Protein abundance in Dissulfuribacter thermophilus S69T grown hydrogenotrophically on sulfite (1 to 430 of 1721)

Dissulfuribacter thermophilus is a thermophilic, chemolithoautotrophic bacterium from deep-sea hydrothermal vents that can disproportionate sulfite, thiosulfate and elemental sulfur. Here cultures were grown with hydrogen as electron donor, sulfite and CO2 under an H2/CO2 atmosphere and harvested in mid-exponential phase. Cytoplasmic and membrane fractions were measured separately, and each protein's two values were added to approximate whole-cell abundance.

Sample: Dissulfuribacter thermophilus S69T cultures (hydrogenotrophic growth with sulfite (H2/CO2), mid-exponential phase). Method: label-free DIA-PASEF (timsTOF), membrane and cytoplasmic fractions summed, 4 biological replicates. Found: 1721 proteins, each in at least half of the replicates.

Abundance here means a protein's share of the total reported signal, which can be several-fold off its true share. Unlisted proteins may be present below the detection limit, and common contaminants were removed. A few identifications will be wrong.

• DBT_2335 Fibronectin type III domain protein [4%]
• DBT_1479 Adenylylsulfate reductase alpha-subunit [3.8%]
• DBT_1453 Uncharacterized protein [3.1%]
• DBT_0321 Dissimilatory sulfite reductase alpha subunit [2.7%]
• DBT_0322 Dissimilatory sulfite reductase beta subunit [2.1%]
• groEL Chaperonin GroEL [2%]
• DBT_0683 sulfate adenylyltransferase [1.7%]
• tuf Elongation factor Tu [1.5%]
• DBT_1332 Glutamine synthetase [1.5%]
• atpA ATP synthase subunit alpha [1.4%]
• DBT_1030 inorganic diphosphatase [1.3%]
• DBT_0682 Phage protein [1.2%]
• DBT_1454 Uncharacterized protein [1.1%]
• DBT_0171 Pyruvate:ferredoxin oxidoreductase, alpha subunit [0.96%]
• DBT_1482 Adenylylsulfate reductase-associated electron transfer protein QmoC [0.95%]
• DBT_2228 DUF3373 domain-containing protein [0.93%]
• atpD ATP synthase subunit beta [0.92%]
• fhs Formate--tetrahydrofolate ligase [0.83%]
• DBT_0020 Uncharacterized protein [0.83%]
• DBT_1481 Adenylylsulfate reductase-associated electron transfer protein QmoB [0.83%]
• ilvC Ketol-acid reductoisomerase (NADP(+)) [0.82%]
• atpE ATP synthase subunit c [0.76%]
• DBT_1502 Phosphoenolpyruvate synthase [0.73%]
• DBT_0172 Pyruvate:ferredoxin oxidoreductase, beta subunit [0.7%]
• dapA 4-hydroxy-tetrahydrodipicolinate synthase [0.7%]
• acsA Acetyl-coenzyme A synthetase [0.67%]
• DBT_1478 Adenylylsulfate reductase beta-subunit [0.66%]
• groES Co-chaperonin GroES [0.65%]
• DBT_0169 Pyruvate:ferredoxin oxidoreductase, gamma subunit [0.57%]
• DBT_0352 Tetrathionate reductase, 4Fe-4S ferredoxin subunit B [0.56%]
• rplA Large ribosomal subunit protein uL1 [0.55%]
• rplD Large ribosomal subunit protein uL4 [0.54%]
• DBT_0138 [Ni/Fe] hydrogenase, large subunit [0.52%]
• pal Peptidoglycan-associated lipoprotein [0.5%]
• DBT_0018 Sulfurtransferase TusA [0.49%]
• rplU Large ribosomal subunit protein bL21 [0.49%]
• DBT_0611 Sulfur deprivation response regulator [0.45%]
• DBT_1480 Adenylylsulfate reductase-associated electron transfer protein QmoA [0.45%]
• DBT_0017 Sulphur transport domain-containing protein [0.44%]
• DBT_1037 Uncharacterized protein [0.44%]
• rplC Large ribosomal subunit protein uL3 [0.42%]
• khpA RNA-binding protein KhpA [0.42%]
• rplQ Large ribosomal subunit protein bL17 [0.42%]
• DBT_0116 Biotin carboxylase of acetyl-CoA carboxylase [0.42%]
• rplB Large ribosomal subunit protein uL2 [0.41%]
• DBT_0021 Uncharacterized protein [0.41%]
• adk Adenylate kinase [0.4%]
• folD Bifunctional protein FolD [0.39%]
• DBT_1584 3-isopropylmalate dehydrogenase [0.39%]
• DBT_0288 Sulfite reduction-associated complex DsrMKJOP protein DsrK (HmeD) [0.38%]
• DBT_1790 Amphi-Trp domain-containing protein [0.38%]
• DBT_0287 Sulfite reduction-associated complex DsrMKJOP protein DsrM (HmeC) [0.38%]
• DBT_1747 Glutamate synthase [0.38%]
• rpsL Small ribosomal subunit protein uS12 [0.37%]
• DBT_0290 Sulfite reduction-associated complex DsrMKJOP iron-sulfur protein DsrO (HmeA) [0.36%]
• rplP Large ribosomal subunit protein uL16 [0.36%]
• DBT_1581 Prepilin-type N-terminal cleavage/methylation domain-containing protein [0.36%]
• dnaK Chaperone protein DnaK [0.34%]
• rpsI Small ribosomal subunit protein uS9 [0.34%]
• rpsD Small ribosomal subunit protein uS4 [0.34%]
• DBT_0893 SSU ribosomal protein S1p [0.33%]
• DBT_1562 Acetolactate synthase [0.31%]
• DBT_1928 NADH-ubiquinone oxidoreductase chain M [0.31%]
• DBT_0137 [Ni/Fe] hydrogenase, small subunit [0.31%]
• rplY Large ribosomal subunit protein bL25 [0.31%]
• DBT_1707 Molybdopterin oxydoreductase (Polysulfide/thiosulfate), catalytic subunit A [0.3%]
• DBT_1733 Branched-chain amino acid ABC transporter, amino acid-binding protein [0.29%]
• nuoD NADH-quinone oxidoreductase subunit D [0.29%]
• rpsB Small ribosomal subunit protein uS2 [0.28%]
• DBT_0358 Class III cytochrome C family protein [0.28%]
• DBT_0895 Inosine monophosphate cyclohydrolase [0.28%]
• DBT_0115 Pyruvate carboxyl transferase subunit B [0.28%]
• nuoI NADH-quinone oxidoreductase subunit I [0.28%]
• DBT_0610 Na+/H+ antiporter NhaD type [0.27%]
• rplO Large ribosomal subunit protein uL15 [0.27%]
• metK S-adenosylmethionine synthase [0.27%]
• DBT_0019 Peroxiredoxin [0.27%]
• rpsG Small ribosomal subunit protein uS7 [0.27%]
• DBT_0730 Peptidyl-prolyl cis-trans isomerase [0.27%]
• rplX Large ribosomal subunit protein uL24 [0.27%]
• rpsS Small ribosomal subunit protein uS19 [0.27%]
• rpsC Small ribosomal subunit protein uS3 [0.26%]
• rplN Large ribosomal subunit protein uL14 [0.26%]
• DBT_1175 Phosphoribosylaminoimidazolecarboxamide formyltransferase [0.26%]
• DBT_0250 Long-chain fatty acid transport protein [0.26%]
• rpsK Small ribosomal subunit protein uS11 [0.26%]
• DBT_1613 Dissimilatory sulfite reductase, subunit gamma [0.26%]
• atpF ATP synthase subunit b [0.25%]
• DBT_0349 Polysulfide reductase, membrane subunit NrfD [0.25%]
• DBT_2100 NAD-dependent glyceraldehyde-3-phosphate dehydrogenase [0.24%]
• DBT_0646 D-3-phosphoglycerate dehydrogenase [0.23%]
• guaB Inosine-5'-monophosphate dehydrogenase [0.23%]
• rpsO Small ribosomal subunit protein uS15 [0.23%]
• nuoC NADH-quinone oxidoreductase subunit C [0.23%]
• rpmH Large ribosomal subunit protein bL34 [0.23%]
• DBT_2365 Probable membrane transporter protein [0.22%]
• rplS Large ribosomal subunit protein bL19 [0.22%]
• rpmA Large ribosomal subunit protein bL27 [0.22%]
• rpoA DNA-directed RNA polymerase subunit alpha [0.22%]
• DBT_1563 Acetolactate synthase small subunit [0.22%]
• dapB 4-hydroxy-tetrahydrodipicolinate reductase [0.21%]
• DBT_2416 Flagellin [0.21%]
• rplW Large ribosomal subunit protein uL23 [0.21%]
• DBT_1177 Thiol:disulfide interchange protein DsbC [0.21%]
• rplM Large ribosomal subunit protein uL13 [0.21%]
• atpC ATP synthase epsilon chain [0.21%]
• DBT_0885 Carbon monoxide dehydrogenase [0.2%]
• DBT_1524 Putative regulatory protein DBT_1524 [0.2%]
• rplL Large ribosomal subunit protein bL12 [0.2%]
• DBT_0827 Molybdopterin oxidoreductase, catalytic subunit A [0.2%]
• rpsP Small ribosomal subunit protein bS16 [0.2%]
• rpsR Small ribosomal subunit protein bS18 [0.19%]
• tig Trigger factor [0.19%]
• rpoB DNA-directed RNA polymerase subunit beta [0.19%]
• DBT_0289 Sulfite reduction-associated complex DsrMKJOP multiheme protein DsrJ (HmeF) [0.19%]
• rplT Large ribosomal subunit protein bL20 [0.19%]
• DBT_0878 Methylenetetrahydrofolate reductase [0.18%]
• DBT_0323 Dissimilatory sulfite reductase clustered protein DsrD [0.18%]
• DBT_0829 Transglutaminase-like enzyme [0.18%]
• purC Phosphoribosylaminoimidazole-succinocarboxamide synthase [0.18%]
• DBT_0873 Formate dehydrogenase [0.17%]
• DBT_1299 Dinitrogenase iron-molybdenum cofactor biosynthesis [0.17%]
• DBT_0588 Acetate permease ActP (Cation/acetate symporter) [0.17%]
• DBT_1941 Alkyl hydroperoxide reductase subunit C-like protein [0.17%]
• DBT_2324 Alginate export domain-containing protein [0.17%]
• rpsJ Small ribosomal subunit protein uS10 [0.17%]
• DBT_1791 Biotin synthase [0.16%]
• DBT_0769 beta-N-acetylhexosaminidase [0.16%]
• tal Probable transaldolase [0.16%]
• DBT_1227 Phosphate-selective porin O and P [0.16%]
• atpG ATP synthase gamma chain [0.16%]
• DBT_2147 Iron-sulfur cluster carrier protein [0.16%]
• DBT_0193 Periplasmic chaperone PpiD [0.16%]
• DBT_1708 Molybdopterin oxydoreductase, iron-sulfur subunit B [0.16%]
• DBT_1947 Rubredoxin-oxygen oxidoreductase [0.16%]
• DBT_1902 Multiheme cytochrome c [0.16%]
• nuoH NADH-quinone oxidoreductase subunit H [0.16%]
• purE Multifunctional fusion protein [0.16%]
• rpmI Large ribosomal subunit protein bL35 [0.15%]
• DBT_1246 Phosphate-selective porin O and P [0.15%]
• DBT_0789 Ornithine carbamoyltransferase [0.15%]
• DBT_1036 Cytochrome c family protein [0.15%]
• nuoB NADH-quinone oxidoreductase subunit B [0.15%]
• DBT_2326 Cytochrome c family protein, multiheme [0.14%]
• DBT_0816 HtrA protease/chaperone protein [0.14%]
• DBT_2083 Phenylacetate-coenzyme A ligase [0.14%]
• DBT_0877 CO-methylating acetyl-CoA synthase [0.14%]
• DBT_2049 Tetratricopeptide repeat-like domain-containing protein [0.14%]
• DBT_1668 TRAP-type C4-dicarboxylate transport system, periplasmic component [0.14%]
• DBT_1723 Transcriptional regulator, MarR family [0.13%]
• rplJ Large ribosomal subunit protein uL10 [0.13%]
• DBT_0839 Butyryl-CoA dehydrogenase [0.13%]
• rpsU Small ribosomal subunit protein bS21 [0.13%]
• eno Enolase [0.13%]
• rpsF Small ribosomal subunit protein bS6 [0.13%]
• DBT_2151 Probable transcriptional regulatory protein DBT_2151 [0.13%]
• rpoC DNA-directed RNA polymerase subunit beta' [0.13%]
• DBT_0818 Peptidyl-prolyl cis-trans isomerase PpiD [0.13%]
• ahcY Adenosylhomocysteinase [0.13%]
• trpB Tryptophan synthase beta chain [0.13%]
• rpsE Small ribosomal subunit protein uS5 [0.12%]
• clpB Chaperone protein ClpB [0.12%]
• secF Multifunctional fusion protein [0.12%]
• DBT_2247 Uncharacterized protein [0.12%]
• DBT_2084 Amino acid-binding ACT [0.12%]
• DBT_0876 Acetyl-CoA synthase corrinoid iron-sulfur protein, large subunit [0.12%]
• DBT_2241 Uncharacterized protein [0.12%]
• DBT_0160 Adenylosuccinate lyase [0.12%]
• DBT_0360 Inositol-1-phosphate synthase [0.12%]
• DBT_2265 Isocitrate dehydrogenase [0.12%]
• DBT_0898 Outer membrane protein H [0.11%]
• rpsM Small ribosomal subunit protein uS13 [0.11%]
• DBT_0291 Sulfite reduction-associated complex DsrMKJOP protein DsrP (HmeB) [0.11%]
• guaA GMP synthase [glutamine-hydrolyzing] [0.11%]
• DBT_0230 Lipoprotein [0.11%]
• DBT_2003 Uncharacterized protein [0.11%]
• rplR Large ribosomal subunit protein uL18 [0.11%]
• lpxA Acyl-[acyl-carrier-protein]--UDP-N-acetylglucosamine O-acyltransferase [0.11%]
• DBT_0721 DUF5666 domain-containing protein [0.11%]
• DBT_1664 Carbon monoxide dehydrogenase [0.1%]
• prs Ribose-phosphate pyrophosphokinase [0.1%]
• DBT_0528 Isochorismatase [0.1%]
• DBT_2037 CoB--CoM heterodisulfide reductase, subunit A [0.1%]
• rpsH Small ribosomal subunit protein uS8 [0.1%]
• DBT_1166 Uncharacterized protein [0.1%]
• nuoN NADH-quinone oxidoreductase subunit N [0.1%]
• tsf Elongation factor Ts [0.1%]
• DBT_1452 2-keto-3-deoxy-D-arabino-heptulosonate-7-phosphate synthase I beta [0.1%]
• DBT_0030 Aconitate hydratase [0.1%]
• DBT_1178 Pyridine nucleotide-disulfide oxidoreductase [0.1%]
• DBT_1350 Phosphoglucomutase [0.099%]
• purL Phosphoribosylformylglycinamidine synthase subunit PurL [0.099%]
• DBT_0916 FlgO domain-containing protein [0.099%]
• rplF Large ribosomal subunit protein uL6 [0.099%]
• DBT_0632 Phage protein [0.099%]
• DBT_0636 Translation elongation factor G-related protein [0.099%]
• DBT_2363 Molybdopterin oxydoreductase, catalytic subunit A [0.098%]
• DBT_1223 Re face-specific citrate synthase [0.098%]
• pnp Polyribonucleotide nucleotidyltransferase [0.097%]
• DBT_0524 Carboxyl-terminal protease [0.095%]
• rplI Large ribosomal subunit protein bL9 [0.095%]
• yidC Membrane protein insertase YidC [0.094%]
• rplE Large ribosomal subunit protein uL5 [0.093%]
• glyA Serine hydroxymethyltransferase [0.091%]
• DBT_2422 Nitrite and sulphite reductase 4Fe-4S domain [0.091%]
• lon Lon protease [0.091%]
• DBT_2249 Aminotransferase [0.091%]
• DBT_2240 Indolepyruvate oxidoreductase subunit IorA [0.09%]
• hemL Glutamate-1-semialdehyde 2,1-aminomutase [0.089%]
• rpmB Large ribosomal subunit protein bL28 [0.089%]
• DBT_2036 Methyl-viologen-reducing hydrogenase, delta subunit [0.089%]
• DBT_0100 Single-stranded DNA-binding protein [0.089%]
• DBT_1940 Rubrerythrin [0.088%]
• fabZ 3-hydroxyacyl-[acyl-carrier-protein] dehydratase FabZ [0.087%]
• DBT_1929 NADH-ubiquinone oxidoreductase chain L [0.087%]
• DBT_0391 Rhodanese domain-containing protein [0.086%]
• DBT_1617 Glucose-6-phosphate isomerase [0.086%]
• rho Transcription termination factor Rho [0.085%]
• DBT_2093 Ribosomal subunit interface protein [0.085%]
• DBT_1704 Outer membrane protein assembly factor YaeT [0.085%]
• DBT_0584 Multiheme cytochrome c [0.085%]
• DBT_1710 MOSC domain protein [0.084%]
• DBT_0112 Beta sliding clamp [0.084%]
• asd Aspartate-semialdehyde dehydrogenase [0.083%]
• metG Methionine--tRNA ligase [0.083%]
• atpH ATP synthase subunit delta [0.083%]
• DBT_0609 Universal stress protein [0.083%]
• DBT_0098 M18 family aminopeptidase [0.081%]
• argG Argininosuccinate synthase [0.08%]
• DBT_0229 Preprotein translocase subunit YajC [0.08%]
• secY Protein translocase subunit SecY [0.079%]
• purA Adenylosuccinate synthetase [0.079%]
• selA L-seryl-tRNA(Sec) selenium transferase [0.078%]
• DBT_1112 Membrane protein [0.077%]
• gyrA DNA gyrase subunit A [0.077%]
• DBT_2050 Bifunctional chorismate mutase/prephenate dehydratase [0.077%]
• serS Serine--tRNA ligase [0.077%]
• DBT_2035 Formate dehydrogenase [0.076%]
• rpmE Large ribosomal subunit protein bL31 [0.075%]
• DBT_0883 CoB--CoM heterodisulfide reductase, subunit A [0.075%]
• pgk Phosphoglycerate kinase [0.075%]
• DBT_2076 Protein HflK [0.074%]
• ileS Isoleucine--tRNA ligase [0.074%]
• DBT_0828 Molybdopterin oxidoreductase, 4Fe-4S iron-sulfur ubunit B [0.074%]
• rplV Large ribosomal subunit protein uL22 [0.074%]
• infB Translation initiation factor IF-2 [0.073%]
• DBT_0932 Iron-sulfur cluster assembly protein SufB [0.073%]
• atpB ATP synthase subunit a [0.072%]
• gltX Glutamate--tRNA ligase [0.072%]
• DBT_0333 Riboflavin biosynthesis protein RibD [0.072%]
• DBT_1596 Putative ABC transporter, periplasmic component YrbD [0.07%]
• serC Phosphoserine aminotransferase [0.07%]
• DBT_0834 3-oxoacyl-[acyl-carrier-protein] synthase 2 [0.069%]
• DBT_0654 Integration host factor subunit alpha [0.068%]
• argS Arginine--tRNA ligase [0.068%]
• hcp Hydroxylamine reductase [0.068%]
• DBT_2077 Protein HflC [0.067%]
• DBT_0880 Methyl-viologen-reducing hydrogenase, delta subunit [0.067%]
• DBT_1777 RNA-binding protein [0.067%]
• khpB RNA-binding protein KhpB [0.066%]
• DBT_0170 Pyruvate:ferredoxin oxidoreductase, delta subunit [0.066%]
• DBT_0365 Acetyl-coenzyme A carboxylase carboxyl transferase subunits beta/alpha [0.066%]
• DBT_0899 Transketolase [0.066%]
• DBT_2287 Nucleic acid binding, OB-fold, tRNA/helicase-type [0.065%]
• proA Gamma-glutamyl phosphate reductase [0.065%]
• DBT_1476 YkgJ family cysteine cluster protein [0.064%]
• DBT_1125 DUF2760 domain-containing protein [0.064%]
• DBT_1118 Heat shock protein Hsp20 [0.062%]
• DBT_0438 Phosphate-selective porin O and P [0.061%]
• DBT_1180 Delta-aminolevulinic acid dehydratase [0.061%]
• tpiA Triosephosphate isomerase [0.061%]
• DBT_2354 CBS domain protein [0.061%]
• DBT_0662 MSHA biogenesis protein MshL [0.06%]
• DBT_0649 Cytoplasmic protein [0.06%]
• pepA Probable cytosol aminopeptidase [0.06%]
• DBT_1009 Hydroxymethylpyrimidine phosphate synthase ThiC [0.06%]
• DBT_1209 Protein involved in meta-pathway of phenol degradation [0.059%]
• DBT_1656 CGGC domain-containing protein [0.059%]
• clpX ATP-dependent Clp protease ATP-binding subunit ClpX [0.058%]
• pheS Phenylalanine--tRNA ligase alpha subunit [0.058%]
• nadA Quinolinate synthase [0.058%]
• DBT_0037 Aspartokinase [0.057%]
• nusA Transcription termination/antitermination protein NusA [0.056%]
• DBT_1597 ABC-type transport system [0.056%]
• DBT_0512 C4-type zinc ribbon domain-containing protein [0.056%]
• DBT_1334 Nitrogen regulatory protein P-II [0.056%]
• DBT_0846 Phosphoribosylformylglycinamidine synthase, glutamine amidotransferase subunit [0.056%]
• DBT_1127 Putative lipoprotein [0.055%]
• DBT_2190 Vitamin B12-dependent ribonucleotide reductase [0.055%]
• DBT_2430 Phosphate-specific outer membrane porin OprP [0.055%]
• DBT_0014 Gas vesicle protein [0.055%]
• DBT_2113 Cytochrome c-type biogenesis protein Ccs1/ResB [0.054%]
• DBT_0164 NifU-like domain protein [0.054%]
• leuC 3-isopropylmalate dehydratase large subunit [0.054%]
• secA Protein translocase subunit SecA [0.054%]
• DBT_0651 Putative lipoprotein [0.053%]
• DBT_1682 Glycogen branching enzyme, GH-57-type, archaeal [0.053%]
• DBT_1458 LbtU family siderophore porin [0.053%]
• hisS Histidine--tRNA ligase [0.053%]
• DBT_1771 Integration host factor beta subunit [0.052%]
• DBT_0046 Aminotransferase [0.052%]
• rpsT Small ribosomal subunit protein bS20 [0.051%]
• DBT_2273 DUF5666 domain-containing protein [0.051%]
• lysS Lysine--tRNA ligase [0.051%]
• DBT_2244 Thioredoxin reductase [0.051%]
• DBT_0929 Hypoxanthine phosphoribosyltransferase [0.051%]
• thrS Threonine--tRNA ligase [0.05%]
• DBT_1608 Nitrite and sulphite reductase 4Fe-4S domain [0.05%]
• ndk Nucleoside diphosphate kinase [0.05%]
• hslU ATP-dependent protease ATPase subunit HslU [0.05%]
• DBT_2202 Histidine kinase [0.05%]
• ilvD Dihydroxy-acid dehydratase [0.05%]
• DBT_1897 General secretion pathway protein D [0.05%]
• lysA Diaminopimelate decarboxylase [0.049%]
• leuA 2-isopropylmalate synthase [0.049%]
• valS Valine--tRNA ligase [0.049%]
• DBT_0004 Methyl-accepting chemotaxis protein [0.049%]
• fbp Fructose-1,6-bisphosphatase class 1 [0.049%]
• DBT_0139 [Ni/Fe] hydrogenase, cytochrome b subunit [0.049%]
• DBT_1699 Oxidoreductase, Gfo/Idh/MocA family [0.048%]
• DBT_0482 Periplasmic serine protease [0.048%]
• DBT_1029 TPR repeat [0.048%]
• DBT_1910 Cytochrome bd ubiquinol oxidase subunit I [0.048%]
• pheT Phenylalanine--tRNA ligase beta subunit [0.048%]
• DBT_0078 IPT/TIG domain-containing protein [0.047%]
• infC Translation initiation factor IF-3 [0.047%]
• DBT_0836 3-oxoacyl-[acyl-carrier-protein] reductase [0.047%]
• DBT_0016 Peptidase, M16 family [0.047%]
• gyrB DNA gyrase subunit B [0.047%]
• DBT_0875 5-methyltetrahydrofolate:corrinoid iron-sulfur protein methyltransferase [0.046%]
• hisH Imidazole glycerol phosphate synthase subunit HisH [0.046%]
• DBT_0757 Methyl-accepting chemotaxis protein [0.046%]
• hemE Uroporphyrinogen decarboxylase [0.046%]
• DBT_2007 Uncharacterized protein [0.046%]
• DBT_0161 PKD domain-containing protein [0.045%]
• mdh Malate dehydrogenase [0.045%]
• DBT_1586 Fructose-1,6-bisphosphate aldolase, class II [0.045%]
• DBT_1254 Outer membrane lipoprotein omp16 [0.044%]
• DBT_1391 Iron-sulfur cluster carrier protein [0.044%]
• frr Ribosome-recycling factor [0.044%]
• DBT_1245 Tetrathionate reductase subunit B [0.043%]
• aspS Aspartate--tRNA(Asp/Asn) ligase [0.043%]
• proS Proline--tRNA ligase [0.043%]
• leuS Leucine--tRNA ligase [0.043%]
• DBT_1697 endopeptidase La [0.043%]
• DBT_2150 Dynamin N-terminal domain-containing protein [0.043%]
• rpmF Large ribosomal subunit protein bL32 [0.043%]
• DBT_1943 Cytochrome c family protein [0.043%]
• DBT_0915 Transcriptional regulator, MarR family [0.042%]
• DBT_2407 Putative periplasmic protein [0.042%]
• htpX Protease HtpX homolog [0.042%]
• DBT_0750 Thymidylate synthase thyX [0.042%]
• DBT_0364 Uncharacterized protein [0.042%]
• DBT_1917 Uncharacterized protein [0.042%]
• DBT_1215 Thioredoxin reductase [0.041%]
• DBT_2200 Enoyl-[acyl-carrier-protein] reductase [0.041%]
• DBT_1449 Decaheme cytochrome c protein MtrA [0.041%]
• DBT_1598 VacJ family lipoprotein [0.041%]
• recA Protein RecA [0.041%]
• greA Transcription elongation factor GreA [0.04%]
• DBT_1866 Secondary thiamine-phosphate synthase enzyme [0.04%]
• efp Elongation factor P [0.04%]
• DBT_1034 Cytochrome c family protein [0.039%]
• DBT_0366 Biotin carboxylase of acetyl-CoA carboxylase [0.039%]
• DBT_0724 Aminotransferase [0.039%]
• DBT_1498 PhoH-like protein [0.039%]
• DBT_0251 Long-chain-fatty-acid--CoA ligase [0.039%]
• DBT_1243 Tetrathionate reductase subunit A [0.038%]
• DBT_2248 Uncharacterized protein [0.038%]
• DBT_1115 PDZ domain-containing protein [0.038%]
• tyrS Tyrosine--tRNA ligase [0.038%]
• rny Ribonuclease Y [0.038%]
• DBT_1774 Glutamate-ammonia-ligase adenylyltransferase [0.038%]
• glyQ Glycine--tRNA ligase alpha subunit [0.038%]
• rplK Large ribosomal subunit protein uL11 [0.038%]
• grpE Protein GrpE [0.038%]
• fusA Elongation factor G [0.038%]
• DBT_1298 Metallo-beta-lactamase family protein [0.037%]
• DBT_2137 TPR repeat containing exported protein [0.037%]
• DBT_2048 Diflavin flavoprotein [0.037%]
• carB Carbamoyl phosphate synthase large chain [0.037%]
• DBT_0180 AAA+ ATPase domain-containing protein [0.037%]
• glnS Glutamine--tRNA ligase [0.036%]
• bioA Adenosylmethionine-8-amino-7-oxononanoate aminotransferase [0.036%]
• DBT_2372 Putative lipoprotein [0.036%]
• DBT_1457 Sirohydrochlorin cobaltochelatase CbiK [0.036%]
• DBT_1711 Hydroxymethylpyrimidine phosphate synthase ThiC [0.036%]
• DBT_0318 TPR Domain containing protein [0.036%]
• DBT_0484 NADH dehydrogenase [0.036%]
• lpxD UDP-3-O-acylglucosamine N-acyltransferase [0.036%]
• DBT_1384 Homocysteine biosynthesis enzyme sulfur-incorporation domain-containing protein [0.036%]
• DBT_2114 Heme exporter protein C [0.036%]
• DBT_2098 Glyceraldehyde-3-phosphate dehydrogenase [0.035%]
• ribH 6,7-dimethyl-8-ribityllumazine synthase [0.035%]
• DBT_1572 Fibronectin type III domain protein [0.035%]
• DBT_0634 GTP-binding and nucleic acid-binding protein YchF [0.035%]
• alaS Alanine--tRNA ligase [0.035%]
• argC N-acetyl-gamma-glutamyl-phosphate reductase [0.035%]
• ybeY Multifunctional fusion protein [0.035%]
• hslV ATP-dependent protease subunit HslV [0.034%]
• DBT_1939 HTH marR-type domain-containing protein [0.034%]
• DBT_0919 Aminotransferase [0.034%]
• trpA Tryptophan synthase alpha chain [0.034%]
• DBT_2041 HMA domain-containing protein [0.034%]
• DBT_0058 ATPase [0.034%]
• DBT_1686 uroporphyrinogen-III C-methyltransferase [0.033%]
• DBT_1669 Phenylacetate-coenzyme A ligase [0.033%]
• DBT_2361 Oligoendopeptidase F [0.033%]
• DBT_0059 Membrane-bound lytic murein transglycosylase D [0.033%]
• pyrG CTP synthase [0.032%]
• DBT_0231 Peptidase A2 domain-containing protein [0.032%]
• DBT_2312 Uncharacterized protein [0.032%]
• DBT_0036 (R)-citramalate synthase [0.032%]
• DBT_2012 Uncharacterized protein [0.032%]
• DBT_0840 Butyryl-CoA dehydrogenase [0.032%]
• DBT_0751 L-aspartate oxidase [0.032%]
• rpoZ DNA-directed RNA polymerase subunit omega [0.032%]
• DBT_0879 Methylene-tetrahydrofolate reductase C terminal [0.032%]
• DBT_1414 Chaperone protein DnaJ [0.031%]
• purF Amidophosphoribosyltransferase [0.031%]
• DBT_0052 Fibronectin type-III domain-containing protein [0.031%]
• nnrE Bifunctional NAD(P)H-hydrate repair enzyme [0.031%]
• DBT_0286 RsbT co-antagonist protein RsbRD N-terminal domain-containing protein [0.031%]
• ftsH ATP-dependent zinc metalloprotease FtsH [0.03%]
• cobT Nicotinate-nucleotide--dimethylbenzimidazole phosphoribosyltransferase [0.03%]
• DBT_1795 Glycosyltransferase [0.03%]
• DBT_2067 Methionine synthase II (Cobalamin-independent) [0.03%]
• DBT_0241 Efflux transporter, RND family, MFP subunit, AcrA/E family [0.03%]
• hisB Imidazoleglycerol-phosphate dehydratase [0.03%]
• DBT_0732 tryptophan--tRNA ligase [0.03%]

The most abundant proteins include the core of dissimilatory sulfur metabolism: adenylylsulfate reductase (AprA, AprB), sulfate adenylyltransferase, dissimilatory sulfite reductase alpha and beta, and the Apr-associated electron transfer proteins. Enzymes of autotrophic carbon fixation and central metabolism also rank high, such as formate–tetrahydrofolate ligase and FolD of the Wood–Ljungdahl pathway and the pyruvate:ferredoxin oxidoreductase subunits. A [NiFe] hydrogenase large subunit fits growth on hydrogen.